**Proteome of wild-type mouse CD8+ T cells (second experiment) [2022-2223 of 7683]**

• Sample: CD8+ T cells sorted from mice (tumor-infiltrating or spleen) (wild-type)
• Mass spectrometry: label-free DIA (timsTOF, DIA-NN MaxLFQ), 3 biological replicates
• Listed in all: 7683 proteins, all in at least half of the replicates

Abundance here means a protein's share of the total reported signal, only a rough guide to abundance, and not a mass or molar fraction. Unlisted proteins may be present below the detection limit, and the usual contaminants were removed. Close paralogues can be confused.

Fv4 (Retrovirus-related Env polyprotein from Fv-4 locus) [P11370]: 100 ppm; Ndufb3 (NADH dehydrogenase [ubiquinone] 1 beta subcomplex subunit 3) [Q9CQZ6]: 100 ppm; Pes1 (Pescadillo homolog) [Q9EQ61]: 100 ppm; Cyp20a1 (Cytochrome P450 20A1) [Q8BKE6]: 100 ppm; Nutf2 (Nuclear transport factor 2) [P61971]: 100 ppm; Nipsnap3b (Protein NipSnap homolog 3B) [Q9CQE1]: 100 ppm; Rwdd4 (RWD domain-containing protein 4) [Q9CPR1]: 100 ppm; Tarbp1 (tRNA (guanosine(18)-2'-O)-methyltransferase TARBP1) [E9Q368]: 100 ppm; Plxna1 (Plexin-A1) [P70206]: 100 ppm.
Cul5 (Cullin-5) [Q9D5V5]: 100 ppm; Dtymk (Thymidylate kinase) [P97930]: 100 ppm; Mms19 (MMS19 nucleotide excision repair protein homolog) [Q9D071]: 100 ppm; Mpp1 (55 kDa erythrocyte membrane protein) [P70290]: 100 ppm; Ttc38 (Tetratricopeptide repeat protein 38) [A3KMP2]: 100 ppm; Washc4 (WASH complex subunit 4) [Q3UMB9]: 100 ppm; Tlk2 (Serine/threonine-protein kinase tousled-like 2) [O55047]: 99 ppm; Bag3 (BAG family molecular chaperone regulator 3) [Q9JLV1]: 99 ppm; Pccb (Propionyl-CoA carboxylase beta chain, mitochondrial) [Q99MN9]: 99 ppm.
Daglb (Diacylglycerol lipase-beta) [Q91WC9]: 99 ppm; Mpst (3-mercaptopyruvate sulfurtransferase) [Q99J99]: 99 ppm; Nip7 (60S ribosome subunit biogenesis protein NIP7 homolog) [Q9CXK8]: 99 ppm; Ppic (Peptidyl-prolyl cis-trans isomerase C) [P30412]: 99 ppm; Tbcd (Tubulin-specific chaperone D) [Q8BYA0]: 99 ppm; Lilrb4a (Leukocyte immunoglobulin-like receptor subfamily B member 4A) [Q64281]: 99 ppm; Wnk1 (Serine/threonine-protein kinase WNK1) [P83741]: 99 ppm; Tmem63a (Mechanosensitive cation channel TMEM63A) [Q91YT8]: 99 ppm; Lrrc47 (Leucine-rich repeat-containing protein 47) [Q505F5]: 99 ppm.
Uchl3 (Ubiquitin carboxyl-terminal hydrolase isozyme L3) [Q9JKB1]: 99 ppm; Msra (Mitochondrial peptide methionine sulfoxide reductase) [Q9D6Y7]: 99 ppm; Eif3k (Eukaryotic translation initiation factor 3 subunit K) [Q9DBZ5]: 99 ppm; Dag1 (Dystroglycan 1) [Q62165]: 98 ppm; Nipsnap1 (Protein NipSnap homolog 1) [O55125]: 98 ppm; Rheb (GTP-binding protein Rheb) [Q921J2]: 98 ppm; Phax (Phosphorylated adapter RNA export protein) [Q9JJT9]: 98 ppm; Prpsap2 (Phosphoribosyl pyrophosphate synthase-associated protein 2) [Q8R574]: 98 ppm; Dynlt1 (Dynein light chain Tctex-type 1) [P51807]: 98 ppm.
Septin6 (Septin-6) [Q9R1T4]: 98 ppm; Dock8 (Dedicator of cytokinesis protein 8) [Q8C147]: 98 ppm; Mettl3 (N(6)-adenosine-methyltransferase catalytic subunit METTL3) [Q8C3P7]: 98 ppm; Arap1 (Arf-GAP with Rho-GAP domain, ANK repeat and PH domain-containing protein 1) [Q4LDD4]: 98 ppm; Trappc1 (Trafficking protein particle complex subunit 1) [Q5NCF2]: 98 ppm; Wbp2 (WW domain-binding protein 2) [P97765]: 98 ppm; Strn (Striatin) [O55106]: 98 ppm; Itsn1 (Intersectin-1) [Q9Z0R4]: 98 ppm; Cfdp1 (Craniofacial development protein 1) [O88271]: 97 ppm.
Kpna6 (Importin subunit alpha-7) [O35345]: 97 ppm; Tsc2 (Tuberin) [Q61037]: 97 ppm; Cbx8 (Chromobox protein homolog 8) [Q9QXV1]: 97 ppm; Vps33a (Vacuolar protein sorting-associated protein 33A) [Q9D2N9]: 97 ppm; Ubr5 (E3 ubiquitin-protein ligase UBR5) [Q80TP3]: 97 ppm; Edf1 (Endothelial differentiation-related factor 1) [Q9JMG1]: 97 ppm; Aamp (Angio-associated migratory cell protein) [Q3TJ22]: 97 ppm; Gmds (GDP-mannose 4,6 dehydratase) [Q8K0C9]: 97 ppm; Itga5 (Integrin alpha-5) [P11688]: 97 ppm.
Pop4 (Ribonuclease P protein subunit p29) [Q9CR08]: 97 ppm; Apip (Methylthioribulose-1-phosphate dehydratase) [Q9WVQ5]: 97 ppm; Nr3c1 (Glucocorticoid receptor) [P06537]: 97 ppm; Pdxk (Pyridoxal kinase) [Q8K183]: 97 ppm; Pih1d1 (PIH1 domain-containing protein 1) [Q9CQJ2]: 97 ppm; Nhlrc3 (NHL repeat-containing protein 3) [Q8CCH2]: 97 ppm; Wdr81 (WD repeat-containing protein 81) [Q5ND34]: 97 ppm; Umps (Uridine 5'-monophosphate synthase) [P13439]: 96 ppm; Xrcc5 (X-ray repair cross-complementing protein 5) [P27641]: 96 ppm.
Cyp4f3 (Cytochrome P450 4F3) [Q99N16]: 96 ppm; Cryz (Quinone oxidoreductase) [P47199]: 96 ppm; Dynll1 (Dynein light chain 1, cytoplasmic) [P63168]: 96 ppm; Tial1 (Nucleolysin TIAR) [P70318]: 96 ppm; Fgr (Tyrosine-protein kinase Fgr) [P14234]: 96 ppm; Mapkapk2 (MAP kinase-activated protein kinase 2) [P49138]: 96 ppm; Tsr1 (Pre-rRNA-processing protein TSR1 homolog) [Q5SWD9]: 96 ppm; Ddx18 (ATP-dependent RNA helicase DDX18) [Q8K363]: 96 ppm; Nop16 (Nucleolar protein 16) [Q9CPT5]: 96 ppm.
Huwe1 (E3 ubiquitin-protein ligase HUWE1) [Q7TMY8]: 96 ppm; Chmp6 (Charged multivesicular body protein 6) [P0C0A3]: 96 ppm; Gfpt1 (Glutamine--fructose-6-phosphate aminotransferase [isomerizing] 1) [P47856]: 96 ppm; Lpxn (Leupaxin) [Q99N69]: 96 ppm; Abhd11 (sn-1-specific diacylglycerol lipase ABHD11) [Q8K4F5]: 96 ppm; Fnta (Protein farnesyltransferase/geranylgeranyltransferase type-1 subunit alpha) [Q61239]: 96 ppm; Acp2 (Lysosomal acid phosphatase) [P24638]: 96 ppm; Ppp1r8 (Nuclear inhibitor of protein phosphatase 1) [Q8R3G1]: 96 ppm; Ctnnb1 (Catenin beta-1) [Q02248]: 96 ppm.
Glyr1 (Cytokine-like nuclear factor N-PAC) [Q922P9]: 96 ppm; Ubr4 (E3 ubiquitin-protein ligase UBR4) [A2AN08]: 96 ppm; Ndufa11 (NADH dehydrogenase [ubiquinone] 1 alpha subcomplex subunit 11) [Q9D8B4]: 96 ppm; Wipf2 (WAS/WASL-interacting protein family member 2) [Q6PEV3]: 96 ppm; Prkcb (Protein kinase C beta type) [P68404]: 95 ppm; Plod3 (Multifunctional procollagen lysine hydroxylase and glycosyltransferase LH3) [Q9R0E1]: 95 ppm; Xpo5 (Exportin-5) [Q924C1]: 95 ppm; Nmi (N-myc-interactor) [O35309]: 95 ppm; Nt5c3b (7-methylguanosine phosphate-specific 5'-nucleotidase) [Q3UFY7]: 95 ppm.
Pwp1 (Periodic tryptophan protein 1 homolog) [Q99LL5]: 95 ppm; Prpf3 (U4/U6 small nuclear ribonucleoprotein Prp3) [Q922U1]: 95 ppm; Lamtor2 (Ragulator complex protein LAMTOR2) [Q9JHS3]: 95 ppm; Gabpa (GA-binding protein alpha chain) [Q00422]: 95 ppm; Tmbim6 (Bax inhibitor 1) [Q9D2C7]: 95 ppm; Igf2r (Cation-independent mannose-6-phosphate receptor) [Q07113]: 95 ppm; Igf2bp2 (Insulin-like growth factor 2 mRNA-binding protein 2) [Q5SF07]: 95 ppm; Atl2 (Atlastin-2) [Q6PA06]: 95 ppm; Ppfibp1 (Liprin-beta-1) [Q8C8U0]: 95 ppm.
Smarce1 (SWI/SNF-related matrix-associated actin-dependent regulator of chromatin subfamily E member 1) [O54941]: 95 ppm; Shc1 (SHC-transforming protein 1) [P98083]: 95 ppm; Acsl4 (Long-chain-fatty-acid--CoA ligase 4) [Q9QUJ7]: 95 ppm; Arhgap18 (Rho GTPase-activating protein 18) [Q8K0Q5]: 95 ppm; Aldh6a1 (Methylmalonate-semialdehyde/malonate-semialdehyde dehydrogenase [acylating], mitochondrial) [Q9EQ20]: 95 ppm; Tap1 (Antigen peptide transporter 1) [P21958]: 94 ppm; Cd9 (CD9 antigen) [P40240]: 94 ppm; Exosc6 (Exosome complex component MTR3) [Q8BTW3]: 94 ppm; Sympk (Symplekin) [Q80X82]: 94 ppm.
Mcts1 (Malignant T-cell-amplified sequence 1) [Q9DB27]: 94 ppm; Vps26b (Vacuolar protein sorting-associated protein 26B) [Q8C0E2]: 94 ppm; Ptgfrn (Prostaglandin F2 receptor negative regulator) [Q9WV91]: 94 ppm; Naglu (Alpha-N-acetylglucosaminidase) [O88325]: 94 ppm; Ptcd3 (Small ribosomal subunit protein mS39) [Q14C51]: 94 ppm; Cct6b (T-complex protein 1 subunit zeta-2) [Q61390]: 94 ppm; Frg1 (Protein FRG1) [P97376]: 94 ppm; Ifitm2 (Interferon-induced transmembrane protein 2) [Q99J93]: 94 ppm; Nbn (Nibrin) [Q9R207]: 94 ppm.
Nedd4l (E3 ubiquitin-protein ligase NEDD4-like) [Q8CFI0]: 94 ppm; Prpf31 (U4/U6 small nuclear ribonucleoprotein Prp31) [Q8CCF0]: 94 ppm; Tnfaip8 (Tumor necrosis factor alpha-induced protein 8) [Q921Z5]: 94 ppm; Basp1 (Brain acid soluble protein 1) [Q91XV3]: 94 ppm; Trim30a (Tripartite motif-containing protein 30A) [P15533]: 94 ppm; Apobr (Apolipoprotein B receptor) [Q8VBT6]: 94 ppm; Sin3a (Paired amphipathic helix protein Sin3a) [Q60520]: 94 ppm; Prkar2b (cAMP-dependent protein kinase type II-beta regulatory subunit) [P31324]: 93 ppm; Rrm1 (Ribonucleoside-diphosphate reductase large subunit) [P07742]: 93 ppm.
Selenos (Selenoprotein S) [Q9BCZ4]: 93 ppm; Stxbp2 (Syntaxin-binding protein 2) [Q64324]: 93 ppm; Rab4b (Ras-related protein Rab-4B) [Q91ZR1]: 93 ppm; Tjp1 (Tight junction protein 1) [P39447]: 93 ppm; Slc25a10 (Mitochondrial dicarboxylate carrier) [Q9QZD8]: 93 ppm; Slc9a6 (Sodium/hydrogen exchanger 6) [A1L3P4]: 93 ppm; Ptpre (Receptor-type tyrosine-protein phosphatase epsilon) [P49446]: 93 ppm; Rae1 (mRNA export factor) [Q8C570]: 93 ppm; Nup107 (Nuclear pore complex protein Nup107) [Q8BH74]: 93 ppm.
Msmo1 (Methylsterol monooxygenase 1) [Q9CRA4]: 93 ppm; Mtmr6 (Phosphatidylinositol-3,5-bisphosphate 3-phosphatase MTMR6) [Q8VE11]: 93 ppm; Mfsd1 (Lysosomal dipeptide transporter MFSD1) [Q9DC37]: 93 ppm; Tkfc (Triokinase/FMN cyclase) [Q8VC30]: 93 ppm; Ostc (Oligosaccharyltransferase complex subunit OSTC) [Q78XF5]: 93 ppm; Nucb1 (Nucleobindin-1) [Q02819]: 93 ppm; Ecm1 (Extracellular matrix protein 1) [Q61508]: 93 ppm; Snrpc (U1 small nuclear ribonucleoprotein C) [Q62241]: 93 ppm; Sec24b (SEC24 homolog B, COPII coat complex component) [Q80ZX0]: 93 ppm.
Rpap2 (Putative RNA polymerase II subunit B1 CTD phosphatase Rpap2) [Q8VC34]: 93 ppm; Surf6 (Surfeit locus protein 6) [P70279]: 92 ppm; Emb (Embigin) [P21995]: 92 ppm; Znf593 (Zinc finger protein 593) [Q9DB42]: 92 ppm; Dyrk1a (Dual specificity tyrosine-phosphorylation-regulated kinase 1A) [Q61214]: 92 ppm; Add1 (Alpha-adducin) [Q9QYC0]: 92 ppm; Pspc1 (Paraspeckle component 1) [Q8R326]: 92 ppm; Ppp1r12c (Protein phosphatase 1 regulatory subunit 12C) [Q3UMT1]: 92 ppm; Mov10 (Putative helicase MOV-10) [P23249]: 92 ppm.
Acad8 (Isobutyryl-CoA dehydrogenase, mitochondrial) [Q9D7B6]: 92 ppm; Isyna1 (Inositol-3-phosphate synthase 1) [Q9JHU9]: 92 ppm; Paip1 (Polyadenylate-binding protein-interacting protein 1) [Q8VE62]: 92 ppm; Acp6 (Lysophosphatidic acid phosphatase type 6) [Q8BP40]: 92 ppm; Grk2 (Beta-adrenergic receptor kinase 1) [Q99MK8]: 92 ppm; Pkn1 (Serine/threonine-protein kinase N1) [P70268]: 92 ppm; Creg1 (Protein CREG1) [O88668]: 92 ppm; Ipo4 (Importin-4) [Q8VI75]: 92 ppm; Cep170 (Centrosomal protein of 170 kDa) [Q6A065]: 92 ppm.
Fundc2 (FUN14 domain-containing protein 2) [Q9D6K8]: 92 ppm; Mars1 (Methionine--tRNA ligase, cytoplasmic) [Q68FL6]: 92 ppm; Golph3 (Golgi phosphoprotein 3) [Q9CRA5]: 91 ppm; Osbpl11 (Oxysterol-binding protein-related protein 11) [Q8CI95]: 91 ppm; Cops7a (COP9 signalosome complex subunit 7a) [Q9CZ04]: 91 ppm; Appl2 (DCC-interacting protein 13-beta) [Q8K3G9]: 91 ppm; P06344 (H-2 class II histocompatibility antigen, A-U beta chain): 91 ppm; Parp9 (Protein mono-ADP-ribosyltransferase PARP9) [Q8CAS9]: 91 ppm; Casp1 (Caspase-1) [P29452]: 91 ppm.
Jagn1 (Protein jagunal homolog 1) [Q5XKN4]: 91 ppm; Mboat7 (Membrane-bound acylglycerophosphatidylinositol O-acyltransferase MBOAT7) [Q8CHK3]: 91 ppm; Slc7a5 (Large neutral amino acids transporter small subunit 1) [Q9Z127]: 91 ppm; Rab3gap1 (Rab3 GTPase-activating protein catalytic subunit) [Q80UJ7]: 91 ppm; Pnkp (Bifunctional polynucleotide phosphatase/kinase) [Q9JLV6]: 91 ppm; Smad3 (Mothers against decapentaplegic homolog 3) [Q8BUN5]: 91 ppm; Smc4 (Structural maintenance of chromosomes protein 4) [Q8CG47]: 91 ppm; Fcer1g (High affinity immunoglobulin epsilon receptor subunit gamma) [P20491]: 91 ppm; Nxf1 (Nuclear RNA export factor 1) [Q99JX7]: 91 ppm.
Golga4 (Golgin subfamily A member 4) [Q91VW5]: 91 ppm; Hmgb3 (High mobility group protein B3) [O54879]: 91 ppm; Ints7 (Integrator complex subunit 7) [Q7TQK1]: 91 ppm; Kctd9 (BTB/POZ domain-containing protein KCTD9) [Q80UN1]: 90 ppm; Znfx1 (NFX1-type zinc finger-containing protein 1) [Q8R151]: 90 ppm; Ccdc50 (Coiled-coil domain-containing protein 50) [Q810U5]: 90 ppm; Cenpv (Centromere protein V) [Q9CXS4]: 90 ppm; Ikzf1 (DNA-binding protein Ikaros) [Q03267]: 90 ppm; Galnt2 (Polypeptide N-acetylgalactosaminyltransferase 2) [Q6PB93]: 90 ppm.
Nploc4 (Nuclear protein localization protein 4 homolog) [P60670]: 90 ppm; Micall2 (MICAL-like protein 2) [Q3TN34]: 90 ppm; Nfatc1 (Nuclear factor of activated T-cells, cytoplasmic 1) [O88942]: 90 ppm; Zdhhc18 (Palmitoyltransferase ZDHHC18) [Q5Y5T2]: 90 ppm; Agk (Acylglycerol kinase, mitochondrial) [Q9ESW4]: 90 ppm; Cops8 (COP9 signalosome complex subunit 8) [Q8VBV7]: 90 ppm; Cert1 (Ceramide transfer protein) [Q9EQG9]: 90 ppm; Ap3m1 (AP-3 complex subunit mu-1) [Q9JKC8]: 90 ppm; Ifi30 (Gamma-interferon-inducible lysosomal thiol reductase) [Q9ESY9]: 90 ppm.
Folr2 (Folate receptor beta) [Q05685]: 90 ppm; Stag2 (Cohesin subunit SA-2) [O35638]: 90 ppm; Stxbp3 (Syntaxin-binding protein 3) [Q60770]: 90 ppm; Rock1 (Rho-associated protein kinase 1) [P70335]: 90 ppm.